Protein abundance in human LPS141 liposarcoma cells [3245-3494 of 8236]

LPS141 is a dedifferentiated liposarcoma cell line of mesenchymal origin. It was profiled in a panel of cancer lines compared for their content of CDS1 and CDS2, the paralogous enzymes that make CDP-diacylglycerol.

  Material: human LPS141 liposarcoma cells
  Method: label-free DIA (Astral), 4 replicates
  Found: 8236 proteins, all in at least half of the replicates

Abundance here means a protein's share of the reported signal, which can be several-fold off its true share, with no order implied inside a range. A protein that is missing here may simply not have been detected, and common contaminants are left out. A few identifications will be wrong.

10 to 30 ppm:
ABLIM1 [O14639]; ACAP2 [Q15057]; ACTR1B [P42025]; ACY1 [Q03154]; AFG2A [Q8NB90]; AGGF1 [Q8N302]; AGTRAP [Q6RW13]; AKT3 [Q9Y243]; AMPH [P49418]; APIP [Q96GX9]; ARHGAP5 [Q13017]; ARHGEF16 [Q5VV41]; ARHGEF28 [Q8N1W1]; ARID2 [Q68CP9]; ARMC1 [Q9NVT9].
ARMCX2 [Q7L311]; ASAH1 [Q13510]; ASL [P04424]; ATAD1 [Q8NBU5]; ATAD2 [Q6PL18]; ATG2A [Q2TAZ0]; ATP6V1F [Q16864]; BAZ2A [Q9UIF9]; BDH2 [Q9BUT1]; BNIP1 [Q12981]; BOLA3 [Q53S33]; BRD2 [P25440]; BTRC/FBXW11 [Q9Y297]; C1orf174 [Q8IYL3]; CAMK2G [Q13555].
CAMK4 [Q16566]; CASP6 [P55212]; CBX6 [O95503]; CCDC88A [Q3V6T2]; CCN1 [O00622]; CCNDBP1 [O95273]; CD81 [P60033]; CDAN1 [Q8IWY9]; CDC123 [O75794]; CDC16 [Q13042]; CDC42EP1 [Q00587]; CDK9 [P50750]; CEP131 [Q9UPN4]; CEP70 [Q8NHQ1]; CHD1L [Q86WJ1].
CLK3 [P49761]; COMMD1 [Q8N668]; COPE [O14579]; CRMP1 [Q14194]; CUTC [Q9NTM9]; DARS2 [Q6PI48]; DCAF1 [Q9Y4B6]; DCAF11 [Q8TEB1]; DDA1 [Q9BW61]; DHX33 [Q9H6R0]; DHX37 [Q8IY37]; DMAP1 [Q9NPF5]; DMTN [Q08495]; DNAJB12 [Q9NXW2]; DPF2 [Q92785].
DST [Q03001]; DTX3L [Q8TDB6]; EARS2 [Q5JPH6]; EEFSEC [P57772]; ELOVL1 [Q9BW60]; ERAP2 [Q6P179]; ESYT2 [A0FGR8]; EXOC4 [Q96A65]; EXOC7 [Q9UPT5]; EXOSC1 [Q9Y3B2]; FADS2 [O95864]; FAHD2A/FAHD2B [Q96GK7]; FAM111A [Q96PZ2]; FBXO7 [Q9Y3I1]; FGF2 [P09038].
FHL3 [Q13643]; FKBP14 [Q9NWM8]; FTL [P02792]; GAA [P10253]; GCDH [Q92947]; GINS4 [Q9BRT9]; GLRX [P35754]; GLYR1 [Q49A26]; GNAO1 [P09471]; GNPDA2 [Q8TDQ7]; GOLGA2 [Q08379]; GOLGA5 [Q8TBA6]; GSDME [O60443]; HMCES [Q96FZ2]; HMOX1 [P09601].
HNRNPCL1/HNRNPCL3/HNRNPCL4 [O60812]; HRAS [P01112]; INCENP [Q9NQS7]; INTS13 [Q9NVM9]; IQGAP2 [Q13576]; ITGA1 [P56199]; JUN [P05412]; JUND [P17535]; KCMF1 [Q9P0J7]; KIF15 [Q9NS87]; KIF16B [Q96L93]; KIF20A [O95235]; LARS2 [Q15031]; LCLAT1 [Q6UWP7]; LDLR [P01130].
LEO1 [Q8WVC0]; LGMN [Q99538]; LNPEP [Q9UIQ6]; LOXL2 [Q9Y4K0]; LPXN [O60711]; LRRC20 [Q8TCA0]; LRRC8C [Q8TDW0]; LRRK1 [Q38SD2]; MAPK9 [P45984]; MAPRE3 [Q9UPY8]; MED18 [Q9BUE0]; MEMO1 [Q9Y316]; MFF [Q9GZY8]; MFN2 [O95140]; MICALL1 [Q8N3F8].
MMP14 [P50281]; MMS19 [Q96T76]; MOB3A [Q96BX8]; MOCS2 [O96007]; MRPL20 [Q9BYC9]; MRPL28 [Q13084]; MRPL4 [Q9BYD3]; MRPL40 [Q9NQ50]; MRPL47 [Q9HD33]; MRPS12 [O15235]; MRPS14 [O60783]; MRPS15 [P82914]; MRPS17 [Q9Y2R5]; MRPS21 [P82921]; MSI2 [Q96DH6].
MTHFS [P49914]; MTPAP [Q9NVV4]; MTPN [P58546]; NCALD/HPCAL1/HPCA [P61601]; NCAPD3 [P42695]; NDUFA7 [O95182]; NDUFAF2 [Q8N183]; NDUFS1 [P28331]; NIPSNAP1 [Q9BPW8]; NMNAT1 [Q9HAN9]; NOMO2 [Q5JPE7]; NPM3 [O75607]; NR3C1 [P04150]; NSMAF [Q92636]; NSMCE2 [Q96MF7].
NSUN2 [Q08J23]; NUP98 [P52948]; OSBPL8 [Q9BZF1]; PALS2 [Q9NZW5]; PCF11 [O94913]; PCYT2 [Q99447]; PDPR [Q8NCN5]; PEX11B [O96011]; PEX5 [P50542]; PFDN5 [Q99471]; PHC2 [Q8IXK0]; PHLDA1 [Q8WV24]; PIEZO1 [Q92508]; PKLR [P30613]; PKP2 [Q99959].
PLD1 [Q13393]; POGLUT1 [Q8NBL1]; POLD2 [P49005]; POLR1B [Q9H9Y6]; POLR1D [P0DPB6]; POLR1F [Q3B726]; POLR2G [P62487]; POLR3C [Q9BUI4]; PPP1R13L [Q8WUF5]; PPP2R5C [Q13362]; PPWD1 [Q96BP3]; PRIM2 [P49643]; PRKACA [P17612]; PTGES [O14684]; PTPN14 [Q15678].
PTRHD1 [Q6GMV3]; Uncharacterized protein FLJ45252 (Q6ZSR9); QNG1 [Q5T6V5]; QTRT2 [Q9H974]; RAB23 [Q9ULC3]; RAD18 [Q9NS91]; RAD51AP1 [Q96B01]; RAF1 [P04049]; RANBP9 [Q96S59]; RBM34 [P42696]; RCL1 [Q9Y2P8]; RFC1 [P35251]; RIMOC1 [A6NDU8]; RP2 [O75695]; RPP40 [O75818].
RPS19BP1 [Q86WX3]; SASH1 [O94885]; SCFD2 [Q8WU76]; SCYL2 [Q6P3W7]; SEC24A [O95486]; SLC16A7 [O60669]; SLC30A1 [Q9Y6M5]; SLC38A1 [Q9H2H9]; SLU7 [O95391]; SMAD5/SMAD1 [Q99717]; SMARCAD1 [Q9H4L7]; SNX9 [Q9Y5X1]; SPECC1 [Q5M775]; SPRY4 [Q9C004]; SRSF11 [Q05519].
SSU72 [Q9NP77]; STAG1 [Q8WVM7]; STK4 [Q13043]; STUB1 [Q9UNE7]; SUGP1 [Q8IWZ8]; SYPL1 [Q16563]; TBC1D2B [Q9UPU7]; TBC1D9B [Q66K14]; TBP/TBPL2 [P20226]; TERF2 [Q15554]; TGOLN2 [O43493]; TIMMDC1 [Q9NPL8]; TMBIM6 [P55061]; TMEM230 [Q96A57]; TMEM41B [Q5BJD5].
TMX4 [Q9H1E5]; TNKS1BP1 [Q9C0C2]; TOM1 [O60784]; TRABD [Q9H4I3]; TRIP11 [Q15643]; TRMT2A [Q8IZ69]; TST [Q16762]; TUBB3 [Q13509]; UBE2Q1 [Q7Z7E8]; UBE4A [Q14139]; UBIAD1 [Q9Y5Z9]; UGT8 [Q16880]; UNG [P13051]; UTP11 [Q9Y3A2]; VKORC1L1 [Q8N0U8].
VPS53 [Q5VIR6]; WDR47 [O94967]; WDR76 [Q9H967]; XRCC4 [Q13426]; YARS2 [Q9Y2Z4]; YIPF1 [Q9Y548]; ZBTB1 [Q9Y2K1]; ZC3H11A [O75152]; ZFAND1 [Q8TCF1]; ZFP36L1 [Q07352].